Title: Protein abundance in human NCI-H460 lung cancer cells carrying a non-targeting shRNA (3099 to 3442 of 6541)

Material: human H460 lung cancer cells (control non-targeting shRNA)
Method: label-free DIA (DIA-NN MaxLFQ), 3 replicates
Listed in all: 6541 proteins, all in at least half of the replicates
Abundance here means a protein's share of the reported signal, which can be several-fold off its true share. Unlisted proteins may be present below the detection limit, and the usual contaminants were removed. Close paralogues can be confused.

Rank,Gene,Accession,Name,Abundance (ppm)
3099,FKBP15,Q5T1M5,FK506-binding protein 15,47
3100,FNBP4,Q8N3X1,Formin-binding protein 4,47
3101,TCAF1,Q9Y4C2,TRPM8 channel-associated factor 1,47
3102,HERC4,Q5GLZ8,Probable E3 ubiquitin-protein ligase HERC4,47
3103,TSC22D4,Q9Y3Q8,TSC22 domain family protein 4,47
3104,TOR1AIP2,Q8NFQ8,Torsin-1A-interacting protein 2,47
3105,ATL2,Q8NHH9,Atlastin-2,47
3106,AAGAB,Q6PD74,Alpha- and gamma-adaptin-binding protein p34,47
3107,PSMG4,Q5JS54,Proteasome assembly chaperone 4,47
3108,VPS35L,Q7Z3J2,VPS35 endosomal protein-sorting factor-like,47
3109,NAT14,Q8WUY8,Probable N-acetyltransferase 14,47
3110,GTF2H1,P32780,General transcription factor IIH subunit 1,47
3111,NT5C3B,Q969T7,7-methylguanosine phosphate-specific 5'-nucleotidase,47
3112,DHRS3,O75911,Short-chain dehydrogenase/reductase 3,47
3113,COG8,Q96MW5,Conserved oligomeric Golgi complex subunit 8,47
3114,FASTKD2,Q9NYY8,"FAST kinase domain-containing protein 2, mitochondrial",47
3115,DMXL2,Q8TDJ6,DmX-like protein 2,47
3116,RPP14,O95059,Ribonuclease P protein subunit p14,47
3117,POGLUT3,Q7Z4H8,Protein O-glucosyltransferase 3,47
3118,GLG1,Q92896,Golgi apparatus protein 1,47
3119,CORO1A,P31146,Coronin-1A,47
3120,VCPIP1,Q96JH7,Deubiquitinating protein VCPIP1,47
3121,RABEPK,Q7Z6M1,Rab9 effector protein with kelch motifs,47
3122,STRN3,Q13033,Striatin-3,47
3123,SLC43A1,O75387,Large neutral amino acids transporter small subunit 3,47
3124,PBRM1,Q86U86,Protein polybromo-1,47
3125,RIPK1,Q13546,Receptor-interacting serine/threonine-protein kinase 1,47
3126,NCK1,P16333,SH2/SH3 adapter protein NCK1,46
3127,CHAMP1,Q96JM3,Chromosome alignment-maintaining phosphoprotein 1,46
3128,MPI,P34949,Mannose-6-phosphate isomerase,46
3129,WIZ,O95785,Protein Wiz,46
3130,TAOK3,Q9H2K8,Serine/threonine-protein kinase TAO3,46
3131,ATPAF2,Q8N5M1,ATP synthase mitochondrial F1 complex assembly factor 2,46
3132,GNG5,P63218,Guanine nucleotide-binding protein G(I)/G(S)/G(O) subunit gamma-5,46
3133,SEC24A,O95486,Protein transport protein Sec24A,46
3134,NOL6,Q9H6R4,Nucleolar protein 6,46
3135,CC2D1A,Q6P1N0,Coiled-coil and C2 domain-containing protein 1A,46
3136,SMAD3,P84022,Mothers against decapentaplegic homolog 3,46
3137,RANBP10,Q6VN20,Ran-binding protein 10,46
3138,TWF1,Q12792,Twinfilin-1,46
3139,STX4,Q12846,Syntaxin-4,46
3140,VAV1,P15498,Proto-oncogene vav,46
3141,FOXK2,Q01167,Forkhead box protein K2,46
3142,HLTF,Q14527,Helicase-like transcription factor,46
3143,GDPD1,Q8N9F7,Lysophospholipase D GDPD1,46
3144,FAM210A,Q96ND0,Protein FAM210A,46
3145,LRSAM1,Q6UWE0,E3 ubiquitin-protein ligase LRSAM1,46
3146,GOLGA7,Q7Z5G4,Golgin subfamily A member 7,46
3147,TTN,Q8WZ42,Titin,46
3148,XAB2,Q9HCS7,Pre-mRNA-splicing factor SYF1,46
3149,PDF,Q9HBH1,"Peptide deformylase, mitochondrial",46
3150,SDCBP,O00560,Syntenin-1,46
3151,TMEM230,Q96A57,Transmembrane protein 230,46
3152,CCNB2,O95067,G2/mitotic-specific cyclin-B2,46
3153,INCENP,Q9NQS7,Inner centromere protein,46
3154,GMPPB,Q9Y5P6,Mannose-1-phosphate guanylyltransferase catalytic subunit beta,46
3155,VPS13A,Q96RL7,Intermembrane lipid transfer protein VPS13A,46
3156,RNASEH2C,Q8TDP1,Ribonuclease H2 subunit C,46
3157,GPATCH4,Q5T3I0,G patch domain-containing protein 4,46
3158,CDK7,P50613,Cyclin-dependent kinase 7,46
3159,DPM3,Q9P2X0,Dolichol-phosphate mannosyltransferase subunit 3,46
3160,XRN1,Q8IZH2,5'-3' exoribonuclease 1,46
3161,TASOR,Q9UK61,Protein TASOR,46
3162,TRIR,Q9BQ61,Telomerase RNA component interacting RNase,46
3163,MAP3K4,Q9Y6R4,Mitogen-activated protein kinase kinase kinase 4,46
3164,MTERF4,Q7Z6M4,"Transcription termination factor 4, mitochondrial",46
3165,EXOC5,O00471,Exocyst complex component 5,46
3166,NDUFA6,P56556,NADH dehydrogenase [ubiquinone] 1 alpha subcomplex subunit 6,46
3167,FXN,Q16595,"Frataxin, mitochondrial",45
3168,WNK4,Q96J92,Serine/threonine-protein kinase WNK4,45
3169,CHEK2,O96017,Serine/threonine-protein kinase Chk2,45
3170,INTS1,Q8N201,Integrator complex subunit 1,45
3171,EPHX1,P07099,Epoxide hydrolase 1,45
3172,MSRB2,Q9Y3D2,"Methionine-R-sulfoxide reductase B2, mitochondrial",45
3173,SLC37A4,O43826,Glucose-6-phosphate exchanger SLC37A4,45
3174,GRK2,P25098,Beta-adrenergic receptor kinase 1,45
3175,FASTKD5,Q7L8L6,"FAST kinase domain-containing protein 5, mitochondrial",45
3176,STAM,Q92783,Signal transducing adapter molecule 1,45
3177,MRPL55,Q7Z7F7,Large ribosomal subunit protein mL55,45
3178,MAN2B1,O00754,Lysosomal alpha-mannosidase,45
3179,NUDT12,Q9BQG2,NAD-capped RNA hydrolase NUDT12,45
3180,GGPS1,O95749,Geranylgeranyl pyrophosphate synthase,45
3181,TARBP2,Q15633,RISC-loading complex subunit TARBP2,45
3182,GPAA1,O43292,GPI-anchor transamidase component GPAA1,45
3183,CCDC137,Q6PK04,Coiled-coil domain-containing protein 137,45
3184,SCLY,Q96I15,Selenocysteine lyase,45
3185,TBC1D23,Q9NUY8,TBC1 domain family member 23,45
3186,TTK,P33981,Dual specificity protein kinase TTK,45
3187,CDK4,P11802,Cyclin-dependent kinase 4,45
3188,GIPC1,O14908,PDZ domain-containing protein GIPC1,45
3189,FTSJ1,Q9UET6,tRNA (cytidine(32)/guanosine(34)-2'-O)-methyltransferase,45
3190,NECTIN2,Q92692,Nectin-2,45
3191,GCFC2,P16383,Intron Large complex component GCFC2,45
3192,ARID2,Q68CP9,AT-rich interactive domain-containing protein 2,45
3193,BST2,Q10589,Bone marrow stromal antigen 2,45
3194,DHRS7,Q9Y394,Dehydrogenase/reductase SDR family member 7,45
3195,MTPAP,Q9NVV4,"Poly(A) RNA polymerase, mitochondrial",44
3196,VPS36,Q86VN1,Vacuolar protein-sorting-associated protein 36,44
3197,EXOC2,Q96KP1,Exocyst complex component 2,44
3198,POLR3H,Q9Y535,DNA-directed RNA polymerase III subunit RPC8,44
3199,MAPK9,P45984,Mitogen-activated protein kinase 9,44
3200,TRAF6,Q9Y4K3,TNF receptor-associated factor 6,44
3201,TRIM27,P14373,Zinc finger protein RFP,44
3202,POLR2G,P62487,DNA-directed RNA polymerase II subunit RPB7,44
3203,TMED7,Q9Y3B3,Transmembrane emp24 domain-containing protein 7,44
3204,CDC42EP1,Q00587,Cdc42 effector protein 1,44
3205,TRIM56,Q9BRZ2,E3 ubiquitin-protein ligase TRIM56,44
3206,STAT2,P52630,Signal transducer and activator of transcription 2,44
3207,BLOC1S3,Q6QNY0,Biogenesis of lysosome-related organelles complex 1 subunit 3,44
3208,CRAT,P43155,Carnitine O-acetyltransferase,44
3209,IBTK,Q9P2D0,Inhibitor of Bruton tyrosine kinase,44
3210,HDAC3,O15379,Histone deacetylase 3,44
3211,RAB32,Q13637,Ras-related protein Rab-32,44
3212,SELENOH,Q8IZQ5,Selenoprotein H,44
3213,PATL1,Q86TB9,Protein PAT1 homolog 1,44
3214,RNF40,O75150,E3 ubiquitin-protein ligase BRE1B,44
3215,METTL26,Q96S19,Methyltransferase-like 26,44
3216,SLC5A6,Q9Y289,Sodium-dependent multivitamin transporter,44
3217,SIGMAR1,Q99720,Sigma non-opioid intracellular receptor 1,44
3218,PPP2R5E,Q16537,Serine/threonine-protein phosphatase 2A 56 kDa regulatory subunit epsilon isoform,44
3219,PPP1R10,Q96QC0,Serine/threonine-protein phosphatase 1 regulatory subunit 10,44
3220,BLTP3A,Q6BDS2,Bridge-like lipid transfer protein family member 3A,44
3221,GOSR1,O95249,Golgi SNAP receptor complex member 1,44
3222,BLOC1S1,P78537,Biogenesis of lysosome-related organelles complex 1 subunit 1,44
3223,AVL9,Q8NBF6,Late secretory pathway protein AVL9 homolog,44
3224,RCC1L,Q96I51,RCC1-like G exchanging factor-like protein,44
3225,TIMM21,Q9BVV7,Mitochondrial import inner membrane translocase subunit Tim21,44
3226,ADPGK,Q9BRR6,ADP-dependent glucokinase,44
3227,COG4,Q9H9E3,Conserved oligomeric Golgi complex subunit 4,44
3228,NEK9,Q8TD19,Serine/threonine-protein kinase Nek9,44
3229,DBR1,Q9UK59,Lariat debranching enzyme,44
3230,NUDCD3,Q8IVD9,NudC domain-containing protein 3,43
3231,MGAT2,Q10469,"Alpha-1,6-mannosyl-glycoprotein 2-beta-N-acetylglucosaminyltransferase",43
3232,BRAP,Q7Z569,BRCA1-associated protein,43
3233,STX18,Q9P2W9,Syntaxin-18,43
3234,CARD9,Q9H257,Caspase recruitment domain-containing protein 9,43
3235,RBM42,Q9BTD8,RNA-binding protein 42,43
3236,SETD1A,O15047,Histone-lysine N-methyltransferase SETD1A,43
3237,BUB1B,O60566,Mitotic checkpoint serine/threonine-protein kinase BUB1 beta,43
3238,UQCC2,Q9BRT2,Ubiquinol-cytochrome c reductase complex assembly factor 2,43
3239,PBX2,P40425,Pre-B-cell leukemia transcription factor 2,43
3240,VPS16,Q9H269,Vacuolar protein sorting-associated protein 16 homolog,43
3241,FNTB,P49356,Protein farnesyltransferase subunit beta,43
3242,ILK,Q13418,Scaffold protein ILK,43
3243,PTRH2,Q9Y3E5,"Peptidyl-tRNA hydrolase 2, mitochondrial",43
3244,TRIP12,Q14669,E3 ubiquitin-protein ligase TRIP12,43
3245,ACTR10,Q9NZ32,Actin-related protein 10,43
3246,MSH3,P20585,DNA mismatch repair protein Msh3,43
3247,MTFP1,Q9UDX5,Mitochondrial fission process protein 1,43
3248,ZNF787,Q6DD87,Zinc finger protein 787,43
3249,GINS3,Q9BRX5,DNA replication complex GINS protein PSF3,43
3250,TRAM1,Q15629,Translocating chain-associated membrane protein 1,43
3251,SMAD2,Q15796,Mothers against decapentaplegic homolog 2,43
3252,TTI1,O43156,TELO2-interacting protein 1 homolog,43
3253,HOXB4,P17483,Homeobox protein Hox-B4,43
3254,AIFM2,Q9BRQ8,Ferroptosis suppressor protein 1,43
3255,XPO6,Q96QU8,Exportin-6,43
3256,TRMT61A,Q96FX7,tRNA (adenine(58)-N(1))-methyltransferase catalytic subunit TRMT61A,43
3257,CSNK1D,P48730,Casein kinase I isoform delta,43
3258,NIPBL,Q6KC79,Nipped-B-like protein,43
3259,CEP170,Q5SW79,Centrosomal protein of 170 kDa,43
3260,RPS6KB1,P23443,Ribosomal protein S6 kinase beta-1,43
3261,PUM2,Q8TB72,Pumilio homolog 2,43
3262,SHCBP1,Q8NEM2,SHC SH2 domain-binding protein 1,43
3263,BLOC1S4,Q9NUP1,Biogenesis of lysosome-related organelles complex 1 subunit 4,43
3264,ABL1,P00519,Tyrosine-protein kinase ABL1,43
3265,MED14,O60244,Mediator of RNA polymerase II transcription subunit 14,43
3266,GBA1,P04062,Lysosomal acid glucosylceramidase,43
3267,RNASEH2B,Q5TBB1,Ribonuclease H2 subunit B,43
3268,AMFR,Q9UKV5,E3 ubiquitin-protein ligase AMFR,43
3269,ADAM10,O14672,Disintegrin and metalloproteinase domain-containing protein 10,43
3270,GINS4,Q9BRT9,DNA replication complex GINS protein SLD5,43
3271,APRT,P07741,Adenine phosphoribosyltransferase,43
3272,ADO,Q96SZ5,2-aminoethanethiol dioxygenase,43
3273,GMNN,O75496,Geminin,43
3274,GALNT7,Q86SF2,N-acetylgalactosaminyltransferase 7,42
3275,TRIM65,Q6PJ69,E3 ubiquitin-protein ligase TRIM65,42
3276,MON2,Q7Z3U7,Protein MON2 homolog,42
3277,ATG7,O95352,Ubiquitin-like modifier-activating enzyme ATG7,42
3278,COA4,Q9NYJ1,"Cytochrome c oxidase assembly factor 4 homolog, mitochondrial",42
3279,CALCOCO2,Q13137,Calcium-binding and coiled-coil domain-containing protein 2,42
3280,QRICH1,Q2TAL8,Transcriptional regulator QRICH1,42
3281,TMEM109,Q9BVC6,Voltage-gated monoatomic cation channel TMEM109,42
3282,NDC1,Q9BTX1,Nucleoporin NDC1,42
3283,BRCC3,P46736,Lys-63-specific deubiquitinase BRCC36,42
3284,LHPP,Q9H008,Phospholysine phosphohistidine inorganic pyrophosphate phosphatase,42
3285,RMND5A,Q9H871,E3 ubiquitin-protein transferase RMND5A,42
3286,LPCAT1,Q8NF37,Lysophosphatidylcholine acyltransferase 1,42
3287,CALB1,P05937,Calbindin,42
3288,OGT,O15294,UDP-N-acetylglucosamine--peptide N-acetylglucosaminyltransferase 110 kDa subunit,42
3289,SLC25A25,Q6KCM7,Mitochondrial adenyl nucleotide antiporter SLC25A25,42
3290,POLR1B,Q9H9Y6,DNA-directed RNA polymerase I subunit RPA2,42
3291,FARS2,O95363,"Phenylalanine--tRNA ligase, mitochondrial",42
3292,AIP,O00170,AH receptor-interacting protein,42
3293,RIOK1,Q9BRS2,Serine/threonine-protein kinase RIO1,42
3294,PLD3,Q8IV08,5'-3' exonuclease PLD3,42
3295,TAF9,Q16594,Transcription initiation factor TFIID subunit 9,42
3296,MCCC1,Q96RQ3,"Methylcrotonoyl-CoA carboxylase subunit alpha, mitochondrial",42
3297,PROS1,P07225,Vitamin K-dependent protein S,42
3298,PLPBP,O94903,Pyridoxal phosphate homeostasis protein,42
3299,MORC2,Q9Y6X9,ATPase MORC2,42
3300,CTDSPL2,Q05D32,CTD small phosphatase-like protein 2,42
3301,MCAT,Q8IVS2,"Malonyl-CoA-acyl carrier protein transacylase, mitochondrial",42
3302,CASP8,Q14790,Caspase-8,42
3303,KTI12,Q96EK9,Protein KTI12 homolog,42
3304,UTP23,Q9BRU9,rRNA-processing protein UTP23 homolog,42
3305,WDR55,Q9H6Y2,WD repeat-containing protein 55,42
3306,POLR2J,P52435,DNA-directed RNA polymerase II subunit RPB11-a,42
3307,PTDSS2,Q9BVG9,Phosphatidylserine synthase 2,42
3308,CAND2,O75155,Cullin-associated NEDD8-dissociated protein 2,42
3309,ANKZF1,Q9H8Y5,tRNA endonuclease ANKZF1,42
3310,RPRD1A,Q96P16,Regulation of nuclear pre-mRNA domain-containing protein 1A,42
3311,LRRFIP1,Q32MZ4,Leucine-rich repeat flightless-interacting protein 1,42
3312,NUCB1,Q02818,Nucleobindin-1,42
3313,ZNF592,Q92610,Zinc finger protein 592,42
3314,UNG,P13051,Uracil-DNA glycosylase,41
3315,MARK2,Q7KZI7,Serine/threonine-protein kinase MARK2,41
3316,CERT1,Q9Y5P4,Ceramide transfer protein,41
3317,DHX29,Q7Z478,ATP-dependent RNA helicase DHX29,41
3318,CHTF18,Q8WVB6,Chromosome transmission fidelity protein 18 homolog,41
3319,PRSS21,Q9Y6M0,Testisin,41
3320,BRD3,Q15059,Bromodomain-containing protein 3,41
3321,ACBD6,Q9BR61,Acyl-CoA-binding domain-containing protein 6,41
3322,CHAF1A,Q13111,Chromatin assembly factor 1 subunit A,41
3323,RBM5,P52756,RNA-binding protein 5,41
3324,QSOX2,Q6ZRP7,Sulfhydryl oxidase 2,41
3325,NEK7,Q8TDX7,Serine/threonine-protein kinase Nek7,41
3326,PDE12,Q6L8Q7,"2',5'-phosphodiesterase 12",41
3327,GALK2,Q01415,N-acetylgalactosamine kinase,41
3328,RBPJ,Q06330,Recombining binding protein suppressor of hairless,41
3329,RALBP1,Q15311,RalA-binding protein 1,41
3330,CCNH,P51946,Cyclin-H,41
3331,PHRF1,Q9P1Y6,PHD and RING finger domain-containing protein 1,41
3332,TMEM70,Q9BUB7,"Transmembrane protein 70, mitochondrial",41
3333,UBE2S,Q16763,Ubiquitin-conjugating enzyme E2 S,41
3334,AUH,Q13825,"Methylglutaconyl-CoA hydratase, mitochondrial",41
3335,TEX264,Q9Y6I9,Testis-expressed protein 264,41
3336,PEX14,O75381,Peroxisomal membrane protein PEX14,41
3337,MAGT1,Q9H0U3,Dolichyl-diphosphooligosaccharide--protein glycosyltransferase subunit MAGT1,41
3338,NADSYN1,Q6IA69,Glutamine-dependent NAD(+) synthetase,41
3339,PARD6B,Q9BYG5,Partitioning defective 6 homolog beta,41
3340,ARHGAP18,Q8N392,Rho GTPase-activating protein 18,41
3341,TJP2,Q9UDY2,Tight junction protein 2,41
3342,KIDINS220,Q9ULH0,Kinase D-interacting substrate of 220 kDa,40
3343,PRMT7,Q9NVM4,Protein arginine N-methyltransferase 7,40
3344,NMRAL1,Q9HBL8,NmrA-like family domain-containing protein 1,40
3345,STRIP1,Q5VSL9,Striatin-interacting protein 1,40
3346,MRPL48,Q96GC5,Large ribosomal subunit protein mL48,40
3347,FHL1,Q13642,Four and a half LIM domains protein 1,40
3348,ALDH5A1,P51649,"Succinate-semialdehyde dehydrogenase, mitochondrial",40
3349,ARIH1,Q9Y4X5,E3 ubiquitin-protein ligase ARIH1,40
3350,ALG5,Q9Y673,Dolichyl-phosphate beta-glucosyltransferase,40
3351,ZNF318,Q5VUA4,Zinc finger protein 318,40
3352,SLC6A9,P48067,Sodium- and chloride-dependent glycine transporter 1,40
3353,STARD10,Q9Y365,START domain-containing protein 10,40
3354,TJP1,Q07157,Tight junction protein 1,40
3355,HMGN4,O00479,High mobility group nucleosome-binding domain-containing protein 4,40
3356,MRPL15,Q9P015,Large ribosomal subunit protein uL15m,40
3357,POLDIP2,Q9Y2S7,Polymerase delta-interacting protein 2,40
3358,SLX9,Q9NSI2,Ribosome biogenesis protein SLX9 homolog,40
3359,CHMP6,Q96FZ7,Charged multivesicular body protein 6,40
3360,PTGS1,P23219,Prostaglandin G/H synthase 1,40
3361,STX5,Q13190,Syntaxin-5,40
3362,GRIPAP1,Q4V328,GRIP1-associated protein 1,40
3363,MED30,Q96HR3,Mediator of RNA polymerase II transcription subunit 30,40
3364,TMEM161A,Q9NX61,Transmembrane protein 161A,40
3365,DLGAP5,Q15398,Disks large-associated protein 5,40
3366,DCTN5,Q9BTE1,Dynactin subunit 5,40
3367,PTGR2,Q8N8N7,Prostaglandin reductase 2,40
3368,SUN1,O94901,SUN domain-containing protein 1,40
3369,RAI14,Q9P0K7,Ankycorbin,40
3370,TRIM24,O15164,Transcription intermediary factor 1-alpha,40
3371,DUSP9,Q99956,Dual specificity protein phosphatase 9,40
3372,COMMD3,Q9UBI1,COMM domain-containing protein 3,40
3373,CWF19L2,Q2TBE0,CWF19-like protein 2,40
3374,YPEL5,P62699,Protein yippee-like 5,40
3375,EHMT2,Q96KQ7,Histone-lysine N-methyltransferase EHMT2,40
3376,TBC1D22A,Q8WUA7,TBC1 domain family member 22A,40
3377,CCDC93,Q567U6,Coiled-coil domain-containing protein 93,40
3378,UBE4B,O95155,Ubiquitin conjugation factor E4 B,40
3379,NSL1,Q96IY1,Kinetochore-associated protein NSL1 homolog,40
3380,ZNF598,Q86UK7,E3 ubiquitin-protein ligase ZNF598,40
3381,STAT6,P42226,Signal transducer and activator of transcription 6,40
3382,TMEM41B,Q5BJD5,Transmembrane protein 41B,40
3383,PLSCR1,O15162,Phospholipid scramblase 1,40
3384,DNAJC17,Q9NVM6,DnaJ homolog subfamily C member 17,40
3385,TRRAP,Q9Y4A5,Transformation/transcription domain-associated protein,40
3386,CUSTOS,Q96C57,Protein CUSTOS,40
3387,FBXW9,Q5XUX1,F-box/WD repeat-containing protein 9,40
3388,FAM117A,Q9C073,Protein FAM117A,40
3389,COQ6,Q9Y2Z9,"Ubiquinone biosynthesis monooxygenase COQ6, mitochondrial",40
3390,TOM1,O60784,Target of Myb1 membrane trafficking protein,40
3391,ASCC2,Q9H1I8,Activating signal cointegrator 1 complex subunit 2,40
3392,BTAF1,O14981,TATA-binding protein-associated factor 172,39
3393,POLA1,P09884,DNA polymerase alpha catalytic subunit,39
3394,CA13,Q8N1Q1,Carbonic anhydrase 13,39
3395,BRAT1,Q6PJG6,Integrator complex assembly factor BRAT1,39
3396,RPUSD2,Q8IZ73,Pseudouridylate synthase RPUSD2,39
3397,EHD4,Q9H223,EH domain-containing protein 4,39
3398,SPRYD7,Q5W111,SPRY domain-containing protein 7,39
3399,VPS33B,Q9H267,Vacuolar protein sorting-associated protein 33B,39
3400,RAD18,Q9NS91,E3 ubiquitin-protein ligase RAD18,39
3401,NDUFAF6,Q330K2,"NADH dehydrogenase (ubiquinone) complex I, assembly factor 6",39
3402,CHML,P26374,Rab proteins geranylgeranyltransferase component A 2,39
3403,MED12,Q93074,Mediator of RNA polymerase II transcription subunit 12,39
3404,ACAA1,P09110,"3-ketoacyl-CoA thiolase, peroxisomal",39
3405,DUSP23,Q9BVJ7,Dual specificity protein phosphatase 23,39
3406,MAIP1,Q8WWC4,"m-AAA protease-interacting protein 1, mitochondrial",39
3407,FAM8A1,Q9UBU6,Protein FAM8A1,39
3408,EHMT1,Q9H9B1,Histone-lysine N-methyltransferase EHMT1,39
3409,KIF14,Q15058,Kinesin-like protein KIF14,39
3410,NIF3L1,Q9GZT8,NIF3-like protein 1,39
3411,NFIC,P08651,Nuclear factor 1 C-type,39
3412,FANCD2,Q9BXW9,Fanconi anemia group D2 protein,39
3413,PRKAR2B,P31323,cAMP-dependent protein kinase type II-beta regulatory subunit,39
3414,HYCC1,Q9BYI3,Hyccin,39
3415,FSAF1,Q8NDD1,40S small subunit processome assembly factor 1,39
3416,CBX4,O00257,E3 SUMO-protein ligase CBX4,39
3417,WAPL,Q7Z5K2,Wings apart-like protein homolog,39
3418,RABGGTA,Q92696,Geranylgeranyl transferase type-2 subunit alpha,39
3419,PHKB,Q93100,Phosphorylase b kinase regulatory subunit beta,39
3420,TRPV2,Q9Y5S1,Transient receptor potential cation channel subfamily V member 2,39
3421,CNOT9,Q92600,CCR4-NOT transcription complex subunit 9,39
3422,HMMR,O75330,Hyaluronan mediated motility receptor,39
3423,PRIM2,P49643,DNA primase large subunit,39
3424,POU2F1,P14859,"POU domain, class 2, transcription factor 1",39
3425,RPP21,Q9H633,Ribonuclease P protein subunit p21,39
3426,TBC1D5,Q92609,TBC1 domain family member 5,39
3427,MARCKS,P29966,Myristoylated alanine-rich C-kinase substrate,39
3428,TNKS1BP1,Q9C0C2,182 kDa tankyrase-1-binding protein,39
3429,POLD3,Q15054,DNA polymerase delta subunit 3,39
3430,ELP5,Q8TE02,Elongator complex protein 5,39
3431,LANCL2,Q9NS86,LanC-like protein 2,39
3432,ISG20L2,Q9H9L3,Interferon-stimulated 20 kDa exonuclease-like 2,39
3433,CBLL1,Q75N03,E3 ubiquitin-protein ligase Hakai,39
3434,GTF3C4,Q9UKN8,General transcription factor 3C polypeptide 4,39
3435,PLOD1,Q02809,"Procollagen-lysine,2-oxoglutarate 5-dioxygenase 1",39
3436,CETN2,P41208,Centrin-2,39
3437,SLC30A1,Q9Y6M5,Proton-coupled zinc antiporter SLC30A1,39
3438,UBE2R2,Q712K3,Ubiquitin-conjugating enzyme E2 R2,39
3439,STAMBP,O95630,STAM-binding protein,38
3440,MED4,Q9NPJ6,Mediator of RNA polymerase II transcription subunit 4,38
3441,BAZ2A,Q9UIF9,Bromodomain adjacent to zinc finger domain protein 2A,38
3442,GGA1,Q9UJY5,ADP-ribosylation factor-binding protein GGA1,38